Title: Daphnia magna APZ42_019862 (Phosphatidylinositide phosphatase SAC1) [A0A164XSF0]

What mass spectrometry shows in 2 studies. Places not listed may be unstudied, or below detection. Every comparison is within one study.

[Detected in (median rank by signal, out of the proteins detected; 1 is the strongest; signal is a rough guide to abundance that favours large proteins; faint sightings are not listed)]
  gut [rank 1900 of 5000 (1 study)]
  whole organism [rank 1600 of 2300 (1 study)]
  whole body [rank 2800 of 4400 (1 study)]